## Homo sapiens NPEPL1 – Probable aminopeptidase NPEPL1 (entries 1 to 235 of 471)

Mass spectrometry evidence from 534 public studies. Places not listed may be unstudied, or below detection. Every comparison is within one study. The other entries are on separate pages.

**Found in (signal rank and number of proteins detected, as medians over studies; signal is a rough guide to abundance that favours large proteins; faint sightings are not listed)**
  soleus muscle: #890 of 3600 (1 study)
  MCF7-TR cells: #880 of 3100 (1 study)
  renal proximal tubular epithelial cells (Homo sapiens with BK polyomavirus): #1300 of 6400 (1 study)
  iPSC-derived midbrain progenitor cells: #1300 of 6700 (1 study)
  renal proximal tubular epithelial cells: #1300 of 6400 (1 study)
  mural thrombus: #760 of 1700 (1 study)
  pancreatic stroma: #850 of 2000 (1 study)
  nasal mucosa: #1200 of 4000 (1 study)
  sperm: #1200 of 3800 (4 studies, 860 to 2800)
  cervical squamous cell carcinoma cells: #1600 of 6300 (1 study)
  MCF-7 cells: #1300 of 4400 (34 studies, middle half 1000 to 1800)
  type 2 skeletal muscle fibers: #900 of 1900 (1 study)
  tear fluid: #1200 of 3100 (3 studies, 680 to 1400)
  SGBS preadipocytes: #1100 of 2600 (1 study)
  UPMM2 cells: #1200 of 3000 (1 study)
  cultured adipocytes: #1700 of 6000 (1 study)
  kidney tubules: #1500 of 5000 (1 study)
  UPMM3 cells: #1200 of 3200 (1 study)
  KM12C cells: #1800 of 6800 (1 study)
  mammary epithelial and breast cancer cell lines: #1500 of 4300 (1 study)
  endothelial colony forming cells: #2100 of 8300 (1 study)
  meninges: #1100 of 2400 (1 study)
  differentiated neural progenitor cells: #1800 of 5900 (1 study)
  upper respiratory tract swabs (Homo sapiens with Severe acute respiratory syndrome coronavirus 2): #810 of 1200 (1 study)
  placenta barrier model: #2000 of 7000 (1 study)
  lung tumor: #1900 of 6600 (3 studies, 670 to 3800)
  MCF7 and T47D cells: #2100 of 7400 (1 study)
  subcutaneous adipose tissue: #1300 of 3100 (4 studies, 1000 to 2700)
  organotypic epidermis: #2000 of 6700 (1 study)
  thoracic aorta: #2000 of 6800 (1 study)
  BT-474 cells: #1900 of 5800 (4 studies, 1200 to 3000)
  skeletal muscle: #1300 of 2900 (8 studies, middle half 930 to 1500)
  kidney tubulointerstitium: #2000 of 6800 (1 study)
  left ventricle: #1800 of 5000 (5 studies, 1700 to 3000)
  kidney endothelial cells: #2300 of 8500 (1 study)
  PSN1 cells: #2400 of 8900 (1 study)
  pancreatic cancer cells: #2100 of 7000 (2 studies, 1900 to 2400)
  colon submucosa/wall: #1400 of 3000 (1 study)
  myocardium: #2000 of 6000 (1 study)
  nasal epithelium ALI culture: #1700 of 4300 (1 study)
  synovial membrane: #2200 of 7000 (1 study)
  lung microvascular endothelial cells: #1800 of 4600 (1 study)
  OVCAR-8 cells: #2100 of 6300 (2 studies, 2000 to 2100)
  SW48 cells: #1500 of 3400 (1 study)
  nasal epithelium ALI culture (Homo sapiens with Severe acute respiratory syndrome coronavirus 2): #1700 of 4300 (1 study)
  gingival fibroblasts (Homo sapiens with Human alphaherpesvirus 1): #1900 of 5200 (1 study)
  A-498 cells: #1900 of 5300 (2 studies, 1700 to 2100)
  high-grade glioma: #1800 of 4600 (1 study)
  Caki-2 cells: #1500 of 3300 (1 study)
  small airway: #1400 of 2600 (1 study)
  ovarian tumor: #2300 of 7300 (3 studies, 2200 to 2900)
  interventricular septum: #2000 of 5400 (1 study)
  blood outgrowth endothelial cells: #2500 of 8300 (1 study)
  Tig120 fibroblasts: #1600 of 3500 (1 study)
  lung endothelial cells: #2500 of 8500 (1 study)
  skeletal muscle fibers: #1300 of 2200 (5 studies, 1000 to 2200)
  type 1 skeletal muscle fibers: #1200 of 1900 (1 study)
  liver endothelial cells: #2500 of 8400 (1 study)
  colon mucosa: #1700 of 4000 (2 studies, 1300 to 2200)
  heart left ventricle: #2300 of 6800 (2 studies, 1900 to 2700)
  induced hepatocytes: #2200 of 5900 (1 study)
  pancreas: #2200 of 6300 (2 studies, 1800 to 2700)
  cardiac endothelial cells: #2600 of 8400 (1 study)
  kidney: #1700 of 3600 (4 studies, 1600 to 2300)
  liver sinusoidal endothelial cells: #2300 of 6800 (1 study)
  A549 cells (Homo sapiens with Influenza A virus): #2600 of 8600 (3 studies, 2400 to 4200)
  NCI-H292 cells: #2200 of 6000 (1 study)
  stem cell-derived cardiomyocyte aggregates: #1800 of 4000 (1 study)
  neutrophils: #1800 of 3900 (2 studies, 1600 to 2000)
  appendix: #1300 of 2000 (1 study)
  right ventricle myocardium: #1500 of 2600 (1 study)
  U251 cells: #2000 of 4500 (2 studies, 1800 to 2100)
  testis: #2200 of 5700 (1 study)
  mesangial cells: #2400 of 6800 (1 study)
  substantia nigra: #2200 of 5200 (1 study)
  left atrium: #2200 of 5300 (1 study)
  synovial fibroblasts: #2300 of 6000 (1 study)
  visceral adipose tissue: #1400 of 2300 (1 study)
  VCaP cells: #2500 of 7100 (1 study)
  cerebellum: #1700 of 3300 (3 studies, 1300 to 2500)
  ARPE-19 cells: #2500 of 6600 (2 studies, 2400 to 2500)
  tumor pericytes: #2300 of 5600 (1 study)
  breast: #2500 of 6600 (2 studies, 2400 to 2500)
  frontal cortex: #2300 of 5500 (2 studies, 1800 to 2700)
  lentoid bodies: #2800 of 8700 (1 study)
  brain endothelial cells: #2800 of 8500 (1 study)
  myospheres: #1500 of 2500 (1 study)
  kidney tubular epithelial cells: #2900 of 9200 (1 study)
  epidermis of skin equivalent: #1900 of 3700 (1 study)
  skin: #1800 of 3400 (6 studies, 890 to 2900)
  left ventricle myocardium: #1600 of 2700 (1 study)
  HFFF-TERT fibroblasts (Homo sapiens with Human betaherpesvirus 5): #2400 of 6200 (1 study)
  Caco-2 cells: #2600 of 7100 (2 studies, 1300 to 3900)
  medulloblastoma tumor: #2800 of 8300 (1 study)
  KYSE-270 cells: #2800 of 8300 (1 study)
  GP2d cells: #2600 of 6700 (1 study)
  medulla oblongata: #1700 of 2900 (1 study)
  aortic endothelial cells: #2900 of 8600 (1 study)
  iris: #1600 of 2800 (1 study)
  internal thoracic artery endothelial cells: #1700 of 3000 (1 study)
  SW480 cells: #2700 of 7400 (6 studies, 2300 to 3700)
  right atrium: #2300 of 5200 (2 studies, 2100 to 2400)
  urinary bladder: #2100 of 4600 (1 study)
  A549 cells: #2700 of 7200 (19 studies, middle half 2400 to 3200)
  cardiac organoids: #2300 of 5200 (2 studies, 1400 to 3200)
  Hs 766T cells: #1700 of 2700 (1 study)
  brown adipocytes: #1800 of 3100 (1 study)
  SW620 cells: #2600 of 6700 (4 studies, 2400 to 3300)
  skin fibroblasts: #2100 of 4500 (6 studies, 1100 to 3700)
  skin mast cells: #1700 of 2900 (1 study)
  RT-112 cells: #1600 of 2600 (1 study)
  BT-549 cells: #2300 of 4800 (1 study)
  lung: #2500 of 5800 (5 studies, 1500 to 3200)
  SCaBER cells: #2400 of 5400 (1 study)
  bone marrow mesenchymal stem cells: #2100 of 4000 (1 study)
  kidney cortex: #2300 of 4600 (2 studies, 1900 to 2600)
  RC-K8 cells: #2900 of 7800 (1 study)
  adipocytes: #2000 of 3700 (2 studies, 1900 to 2100)
  right atrial appendage: #2100 of 3900 (1 study)
  iPSC-derived macrophages: #2800 of 7200 (2 studies, 2400 to 3200)
  KM12L4a cells: #2500 of 5600 (1 study)
  iPSC-derived endothelial cells: #2700 of 6700 (1 study)
  bronchial epithelial cells (Homo sapiens with Severe acute respiratory syndrome-related coronavirus): #2500 of 5400 (1 study)
  femoral artery: #2000 of 3600 (1 study)
  bronchial epithelial cells: #2300 of 4600 (2 studies)
  podocytes: #1700 of 2700 (2 studies, 1700 to 1800)
  aortic valve: #2100 of 3800 (1 study)
  bronchial epithelial cells (Homo sapiens with Severe acute respiratory syndrome coronavirus 2): #2500 of 5400 (1 study)
  PC-3 cells: #2800 of 6900 (7 studies, 2300 to 4200)
  breast tumor: #2300 of 4700 (4 studies, 2000 to 2700)
  bone marrow mesenchymal stromal cells: #2400 of 4800 (2 studies, 2200 to 2500)
  low-grade serous ovarian carcinoma cell lines: #2500 of 5500 (1 study)
  colorectal cancer organoids: #2700 of 6300 (2 studies, 2700 to 2800)
  exocrine pancreas parenchyma: #1700 of 2500 (1 study)
  skeletal muscle myotubes: #2000 of 3400 (2 studies, 1900 to 2100)
  HFFF2 cells: #2800 of 6700 (1 study)
  CD8+ T cell clones: #1900 of 2800 (1 study)
  microglia: #3000 of 7200 (1 study)
  melanoma: #3000 of 7300 (3 studies, 2900 to 3100)
  ECRF24 cells: #2000 of 3300 (1 study)
  kidney organoids: #2300 of 4200 (1 study)
  pancreatic tumor: #3200 of 8200 (2 studies, 2900 to 3500)
  T24 cells: #3100 of 7700 (2 studies, 2800 to 3500)
  honeycomb cyst airway: #2100 of 3500 (1 study)
  AML blasts: #2700 of 5800 (2 studies, 2600 to 2800)
  adipose tissue mast cells: #1900 of 3000 (1 study)
  hepatic stellate cells: #2800 of 6400 (1 study)
  white matter: #2900 of 6900 (1 study)
  monocyte-derived mature dendritic cells (Homo sapiens with Human alphaherpesvirus 1): #2200 of 3900 (1 study)
  COR-L24 cells: #3300 of 8500 (1 study)
  prostate cancer organoids: #3000 of 7100 (1 study)
  monocyte-derived mature dendritic cells: #2200 of 3900 (1 study)
  skin organoid epidermis: #3000 of 7100 (1 study)
  HCCLM3 cells: #2700 of 5800 (1 study)
  cancer cell lines: #2900 of 6600 (1 study)
  medulloblastoma: #3200 of 7700 (2 studies, 2800 to 3500)
  coronary artery smooth muscle cells: #2200 of 3700 (2 studies, 2100 to 2300)
  heart: #2400 of 4300 (2 studies, 1900 to 2800)
  leukemic stem/progenitor cells: #3200 of 7800 (1 study)
  MEL202 R625G-DEG cells: #3200 of 7900 (1 study)
  pericytes: #2900 of 6500 (1 study)
  NCI-H838 cells: #2000 of 3100 (1 study)
  UPMD2 cells: #2100 of 3200 (1 study)
  patient-derived tumoroids: #3000 of 6600 (1 study)
  monocyte-derived mature dendritic cells (Homo sapiens with Human alphaherpesvirus 2): #2300 of 3900 (1 study)
  brainstem: #2300 of 4000 (1 study)
  A549 cells (Homo sapiens with Severe acute respiratory syndrome coronavirus 2): #2500 of 4500 (3 studies, 2000 to 2900)
  pancreatic ductal adenocarcinoma xenograft (Homo sapiens with Mus musculus): #2000 of 2800 (1 study)
  dental pulp stem cells: #2400 of 4400 (1 study)
  HUVEC: #3000 of 6500 (5 studies, 2500 to 3800)
  tumor: #2900 of 6200 (1 study)
  CD34+ hematopoietic stem/progenitor cells: #3100 of 7000 (1 study)
  HaCaT cells (Homo sapiens with Human alphaherpesvirus 1): #3000 of 6600 (1 study)
  ovarian carcinoma: #2500 of 4400 (1 study)
  carotid atherosclerotic plaque: #2500 of 4400 (1 study)
  exocrine pancreas: #2800 of 5800 (2 studies, 2500 to 3200)
  monocyte-derived macrophages: #2800 of 5700 (4 studies, 2400 to 3400)
  MIA PaCa-2 cells: #2900 of 6100 (8 studies, middle half 2600 to 3100)
  intermediate monocytes: #2400 of 4100 (1 study)
  jejunal enterocytes: #2900 of 6200 (1 study)
  A375 cells: #2900 of 6100 (3 studies, 2700 to 3700)
  oral squamous cell carcinoma: #2500 of 4600 (1 study)
  pancreatic islets: #2600 of 4700 (3 studies, 1800 to 2600)
  stratum corneum: #2200 of 3500 (1 study)
  transplanted colon organoids: #3100 of 6700 (1 study)
  umbilical vein endothelial cells: #3000 of 6200 (2 studies, 2700 to 3300)
  myotubes: #2600 of 4800 (1 study)
  mesenchymal stem cells: #3000 of 6300 (3 studies, 2300 to 3800)
  KM12SM cells: #3100 of 6700 (1 study)
  cardiac fibroblasts: #2400 of 3900 (1 study)
  SNU-387 cells: #3100 of 6300 (2 studies, 2900 to 3200)
  peripheral blood leukocytes: #2500 of 4100 (1 study)
  SCC13 cells: #2600 of 4400 (1 study)
  DKFZ-BT40 cells: #2900 of 5600 (1 study)
  astrocytes: #2900 of 5600 (1 study)
  coronary artery endothelial cells: #2500 of 3900 (2 studies, 1800 to 3100)
  AML cells: #3000 of 6000 (3 studies, 2400 to 4000)
  HaCaT cells: #3400 of 7500 (4 studies, 2200 to 5300)
  AsPC-1 cells: #2900 of 5300 (2 studies, 2200 to 3500)
  BT40 cells: #2700 of 4600 (1 study)
  mature monocyte-derived dendritic cells: #2400 of 3800 (1 study)
  parietal cortex: #2400 of 3700 (1 study)
  myoblasts: #2300 of 3400 (1 study)
  hippocampus: #2700 of 4800 (1 study)
  limbal epithelial stem cells: #2500 of 4100 (1 study)
  NCI-H1568 cells: #3300 of 7200 (1 study)
  head and neck squamous cell carcinoma tumor: #3800 of 9200 (1 study)
  LS1034 cells: #3500 of 7900 (1 study)
  EA.hy926 cells: #3500 of 7900 (2 studies, 3100 to 4000)
  dermal fibroblasts: #3000 of 5800 (7 studies, 700 to 4100)
  colorectal tumor: #2800 of 5100 (4 studies, 1500 to 3700)
  bone marrow plasma cells: #2800 of 4900 (2 studies, 1900 to 3700)
  pericytes (Homo sapiens with Severe acute respiratory syndrome coronavirus 2): #3200 of 6500 (1 study)
  blood neutrophils: #2500 of 4100 (5 studies, 1100 to 2700)
  OVSAHO cells: #2800 of 5000 (1 study)
  diffuse intrinsic pontine glioma cells: #2500 of 3800 (1 study)
  CD4+CCR6+ T cells: #2800 of 5000 (1 study)
  Kasumi-1 cells: #2900 of 5200 (2 studies, 1700 to 4100)
  NCI-H1975 cells: #3000 of 5500 (2 studies, 2000 to 3900)
  EBC-1 cells: #3400 of 7100 (1 study)
  adrenal gland: #3200 of 6300 (3 studies, 2000 to 3200)
  A549-hACE2 cells: #3300 of 6700 (1 study)
  PNT1A cells: #2900 of 5300 (1 study)
  SW1990 cells: #3400 of 7000 (1 study)
  skin tumor: #3300 of 6500 (1 study)
  LM3 cells: #2900 of 5300 (1 study)
  entorhinal cortex: #2800 of 4800 (1 study)
  OE33 cells: #2500 of 3700 (1 study)
  brain microvascular endothelial cells: #2900 of 5100 (4 studies, 2400 to 4100)
  CaOV3 cells: #2900 of 5000 (1 study)
  GSC456 glioblastoma stem cells: #3400 of 7000 (1 study)
  liver: #2900 of 5100 (10 studies, middle half 2400 to 3100)
  mobilized peripheral blood CD34+ cells: #3700 of 8300 (1 study)
  pericytes (Homo sapiens with Human immunodeficiency virus 1 with Severe acute respiratory syndrome coronavirus 2): #3300 of 6500 (1 study)
  DLD-1 cells: #3900 of 8900 (3 studies, 3500 to 5100)